Title: BBS4-GFP interaction partners in human HEK293T cells: GFP-Trap pull-down compared with GFP alone

HEK293T cells were transfected with GFP-tagged BBS4 or with free eGFP, and the tagged proteins were captured on anti-GFP beads so that co-purifying proteins could be identified. BBS4 is a subunit of the BBSome, a protein complex that traffics membrane proteins into primary cilia, and its loss causes Bardet-Biedl syndrome, a ciliopathy. The study looked for partners that might link BBS proteins to DNA damage responses, DNA repair and cell death.

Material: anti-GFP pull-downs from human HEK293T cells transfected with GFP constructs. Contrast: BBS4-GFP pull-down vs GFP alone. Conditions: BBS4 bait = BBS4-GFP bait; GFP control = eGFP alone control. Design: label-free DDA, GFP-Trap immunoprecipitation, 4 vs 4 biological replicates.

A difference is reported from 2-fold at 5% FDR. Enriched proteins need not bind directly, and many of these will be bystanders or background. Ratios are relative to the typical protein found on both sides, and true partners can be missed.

Of 1048 proteins tested, 130 were enriched.

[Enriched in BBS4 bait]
BBSome complex member BBS4 (BBS4): 400-fold, 4/4 agree, q=1e-06; Fumarate hydratase, mitochondrial (FH): 60-fold, 4/4 agree, q=0.0004; Guanine nucleotide-binding protein-like 3-like protein (GNL3L): 14-fold, 4/4 agree, q=0.0001; Heat shock cognate 71 kDa protein (HSPA8): 9.4-fold, 4/4 agree, q=0.0001; Insulin receptor substrate 4 (IRS4): 9.1-fold, 4/4 agree, q=0.0001; U2 snRNP-associated SURP motif-containing protein (U2SURP): 8.3-fold, 4/4 agree, q=0.0002; BAG family molecular chaperone regulator 2 (BAG2): 8-fold, 4/4 agree, q=0.0009; Tubulin beta-4B chain (TUBB4B/TUBB4A): 7.2-fold, 4/4 agree, q=0.0003; 26S proteasome regulatory subunit 6A (PSMC3): 6.9-fold, 4/4 agree, q=0.01; Heat shock 70 kDa protein 6 (HSPA6): 6.7-fold, 4/4 agree, q=0.0007; Ubiquitin-ribosomal protein eS31 fusion protein (RPS27A/UBA52/UBB/…): 6.5-fold, 4/4 agree, q=0.0002; 26S proteasome regulatory subunit 7 (PSMC2): 6.4-fold, 4/4 agree, q=0.0003; 26S proteasome regulatory subunit 4 (PSMC1): 6.4-fold, 4/4 agree, q=0.008; Heat shock protein 105 kDa (HSPH1): 6.1-fold, 4/4 agree, q=0.0004; 26S proteasome non-ATPase regulatory subunit 6 (PSMD6): 5.7-fold, 4/4 agree, q=0.001; 14-3-3 protein epsilon (YWHAE): 5.7-fold, 4/4 agree, q=0.0009; Heat shock 70 kDa protein 1B (HSPA1B/HSPA1A): 5.4-fold, 4/4 agree, q=0.0003; Poly(rC)-binding protein 2 (PCBP2): 5.2-fold, 4/4 agree, q=0.0002; Tubulin beta chain (TUBB): 5.2-fold, 4/4 agree, q=0.0003; RNA-binding protein FXR1 (FXR1): 4.5-fold, 4/4 agree, q=0.02; 26S proteasome regulatory subunit 6B (PSMC4): 4.4-fold, 4/4 agree, q=0.05; Replication protein A 70 kDa DNA-binding subunit (RPA1): 4.4-fold, 4/4 agree, q=0.05; Splicing factor, proline- and glutamine-rich (SFPQ): 4.3-fold, 4/4 agree, q=0.02; Proteasome subunit alpha type-7 (PSMA7/PSMA8): 4-fold, 4/4 agree, q=0.04; Transitional endoplasmic reticulum ATPase (VCP): 4-fold, 4/4 agree, q=0.0007; Coatomer subunit delta (ARCN1): 4-fold, 4/4 agree, q=0.008.
DnaJ homolog subfamily A member 1 (DNAJA1): 3.9-fold, 4/4 agree, q=0.002; RNA-binding motif protein, X chromosome (RBMX/RBMXL1): 3.6-fold, 4/4 agree, q=0.05; Small ribosomal subunit protein mS23 (MRPS23): 3.4-fold, 4/4 agree, q=0.002; Proteasome subunit alpha type-1 (PSMA1): 3.4-fold, 4/4 agree, q=0.01; DnaJ homolog subfamily C member 7 (DNAJC7): 3.4-fold, 4/4 agree, q=0.005; Epiplakin (EPPK1): 3.4-fold, 4/4 agree, q=0.02; 26S proteasome non-ATPase regulatory subunit 3 (PSMD3): 3.3-fold, 4/4 agree, q=0.007; T-complex protein 1 subunit epsilon (CCT5): 3-fold, 4/4 agree, q=0.01; Proteasome subunit alpha type-4 (PSMA4): 3-fold, 4/4 agree, q=0.008; SH3KBP1-binding protein 1 (SHKBP1): 3-fold, 4/4 agree, q=0.02; Eukaryotic translation initiation factor 5A-1 (EIF5A/EIF5A2/EIF5AL1): 3-fold, 4/4 agree, q=0.03; NF-kappa-B-repressing factor (NKRF): 2.9-fold, 4/4 agree, q=0.02; Single-stranded DNA-binding protein, mitochondrial (SSBP1): 2.9-fold, 4/4 agree, q=0.02; Heat shock protein HSP 90-alpha (HSP90AA1): 2.8-fold, 4/4 agree, q=0.005; ATP-dependent RNA helicase DDX1 (DDX1): 2.8-fold, 4/4 agree, q=0.02; C-1-tetrahydrofolate synthase, cytoplasmic (MTHFD1): 2.8-fold, 4/4 agree, q=0.04; Nucleoside diphosphate kinase A (NME1): 2.8-fold, 4/4 agree, q=0.02; Double-stranded RNA-binding protein Staufen homolog 1 (STAU1): 2.8-fold, 4/4 agree, q=0.01; Bifunctional phosphoribosylaminoimidazole carboxylase/phosphoribosylaminoimidazole succinocarboxamide synthetase (PAICS): 2.7-fold, 4/4 agree, q=0.05; Fatty acid synthase (FASN): 2.7-fold, 4/4 agree, q=0.005; Calcyclin-binding protein (CACYBP): 2.7-fold, 4/4 agree, q=0.02; ELAV-like protein 1 (ELAVL1): 2.6-fold, 4/4 agree, q=0.04; Aminoacyl tRNA synthase complex-interacting multifunctional protein 1 (AIMP1): 2.6-fold, 4/4 agree, q=0.02; T-complex protein 1 subunit eta (CCT7): 2.6-fold, 4/4 agree, q=0.008; Cleavage and polyadenylation specificity factor subunit 5 (NUDT21): 2.5-fold, 4/4 agree, q=0.02; Small ribosomal subunit protein uS17m (MRPS17): 2.5-fold, 4/4 agree, q=0.008.
Heat shock protein HSP 90-beta (HSP90AB1): 2.5-fold, 4/4 agree, q=0.006; Importin subunit beta-1 (KPNB1): 2.5-fold, 4/4 agree, q=0.01; Methionine--tRNA ligase, cytoplasmic (MARS1): 2.5-fold, 4/4 agree, q=0.03; Cytoskeleton-associated protein 5 (CKAP5): 2.4-fold, 4/4 agree, q=0.04; ATP-dependent DNA/RNA helicase DHX36 (DHX36): 2.4-fold, 4/4 agree, q=0.02; Septin-7 (SEPTIN7): 2.4-fold, 4/4 agree, q=0.01; T-complex protein 1 subunit theta (CCT8): 2.3-fold, 4/4 agree, q=0.02; T-complex protein 1 subunit beta (CCT2): 2.3-fold, 4/4 agree, q=0.01; Eukaryotic translation initiation factor 4 gamma 1 (EIF4G1): 2.3-fold, 4/4 agree, q=0.007; Isoleucine--tRNA ligase, cytoplasmic (IARS1): 2.2-fold, 4/4 agree, q=0.02; DNA replication licensing factor MCM7 (MCM7): 2.2-fold, 4/4 agree, q=0.02; L-lactate dehydrogenase A chain (LDHA): 2.2-fold, 4/4 agree, q=0.05; Bifunctional glutamate/proline--tRNA ligase (EPRS1): 2.2-fold, 4/4 agree, q=0.03; Host cell factor 1 (HCFC1): 2.1-fold, 4/4 agree, q=0.01; D-3-phosphoglycerate dehydrogenase (PHGDH): 2.1-fold, 4/4 agree, q=0.02; Zinc finger CCCH domain-containing protein 15 (ZC3H15): 2.1-fold, 4/4 agree, q=0.01; Transcription elongation regulator 1 (TCERG1): 2-fold, 4/4 agree, q=0.02; Paraspeckle component 1 (PSPC1): 2-fold, 4/4 agree, q=0.02.

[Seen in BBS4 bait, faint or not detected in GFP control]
Thioredoxin domain-containing protein 5 (TXNDC5): 4/4 replicates; Heat shock 70 kDa protein 4L (HSPA4L): 4/4 replicates; Ribosomal protein eL42-like (RPL36AL): 4/4 replicates; Large proline-rich protein BAG6 (BAG6): 4/4 replicates; Annexin A1 (ANXA1): 4/4 replicates; E3 ubiquitin-protein ligase HECTD1 (HECTD1): 4/4 replicates; 26S proteasome non-ATPase regulatory subunit 2 (PSMD2): 4/4 replicates; 26S proteasome non-ATPase regulatory subunit 11 (PSMD11): 4/4 replicates; 26S proteasome regulatory subunit 8 (PSMC5): 4/4 replicates; Tubulin gamma-2 chain (TUBG2/TUBG1): 4/4 replicates; tRNA (34-2'-O)-methyltransferase regulator WDR6 (WDR6): 4/4 replicates.
Pericentriolar material 1 protein (PCM1): 4/4 replicates; E3 ubiquitin-protein ligase CHIP (STUB1): 4/4 replicates; Gamma-tubulin complex component 6 (TUBGCP6): 4/4 replicates; Nucleolar protein 10 (NOL10): 4/4 replicates; Melanoma-associated antigen D2 (MAGED2): 4/4 replicates; 14-3-3 protein beta/alpha (YWHAB): 4/4 replicates; 26S proteasome non-ATPase regulatory subunit 13 (PSMD13): 4/4 replicates; 26S proteasome non-ATPase regulatory subunit 1 (PSMD1): 4/4 replicates; Melanoma-associated antigen D1 (MAGED1): 4/4 replicates; 26S proteasome non-ATPase regulatory subunit 12 (PSMD12): 4/4 replicates; TBC1 domain family member 15 (TBC1D15): 4/4 replicates.
Proteasome subunit beta type-1 (PSMB1): 4/4 replicates; 26S proteasome regulatory subunit 10B (PSMC6): 4/4 replicates; Rho GDP-dissociation inhibitor 1 (ARHGDIA): 4/4 replicates; Sequestosome-1 (SQSTM1): 4/4 replicates; Proteasome subunit beta type-4 (PSMB4): 4/4 replicates; Replication protein A 32 kDa subunit (RPA2): 4/4 replicates; Prostaglandin E synthase 3 (PTGES3): 4/4 replicates; F-actin-capping protein subunit beta (CAPZB): 4/4 replicates; mRNA export factor RAE1 (RAE1): 4/4 replicates; cAMP-dependent protein kinase type II-alpha regulatory subunit (PRKAR2A): 4/4 replicates; General transcription factor II-I repeat domain-containing protein 1 (GTF2IRD1): 4/4 replicates.
Structural maintenance of chromosomes protein 2 (SMC2): 4/4 replicates; CUGBP Elav-like family member 1 (CELF1): 4/4 replicates; DNA damage-binding protein 1 (DDB1): 4/4 replicates; Structural maintenance of chromosomes protein 4 (SMC4): 4/4 replicates; Gem-associated protein 4 (GEMIN4): 4/4 replicates; Protein arginine N-methyltransferase 5 (PRMT5): 4/4 replicates; DnaJ homolog subfamily C member 8 (DNAJC8): 4/4 replicates; Golgi to ER traffic protein 4 homolog (GET4): 4/4 replicates; Ubiquitin-like protein 4A (UBL4A): 4/4 replicates; Glutamine--tRNA ligase (QARS1): 4/4 replicates; ATP synthase peripheral stalk subunit b, mitochondrial (ATP5PB): 4/4 replicates.
Proteasome subunit beta type-7 (PSMB7): 4/4 replicates; E3 ubiquitin-protein ligase HUWE1 (HUWE1): 4/4 replicates; UBX domain-containing protein 1 (UBXN1): 4/4 replicates; 26S proteasome non-ATPase regulatory subunit 14 (PSMD14): 4/4 replicates; 26S proteasome non-ATPase regulatory subunit 4 (PSMD4): 4/4 replicates; Probable ATP-dependent RNA helicase DDX20 (DDX20): 4/4 replicates; Symplekin (SYMPK): 4/4 replicates; General transcription factor 3C polypeptide 5 (GTF3C5): 4/4 replicates; Unconventional myosin-Ib (MYO1B): 4/4 replicates; Microtubule-associated protein RP/EB family member 2 (MAPRE2): 4/4 replicates; Adenosylhomocysteinase (AHCY): 4/4 replicates.
DDB1- and CUL4-associated factor 7 (DCAF7): 4/4 replicates; ATPase WRNIP1 (WRNIP1): 4/4 replicates; Peroxisomal membrane protein PEX14 (PEX14): 4/4 replicates; Structural maintenance of chromosomes protein 1A (SMC1A): 4/4 replicates; Catenin delta-1 (CTNND1): 4/4 replicates.

PCM1, the centriolar satellite scaffold already known to bind BBS4, and gamma-tubulin were detected with the BBS4 bait but not with GFP alone. Much of the enriched set is HSP70-family chaperones, BAG2, HSPH1, VCP and 26S proteasome regulatory subunits, a pattern typical of quality control acting on an overexpressed tagged protein, so it is not necessarily specific to BBS4. The single-stranded DNA-binding proteins RPA1 and RPA2 are also enriched.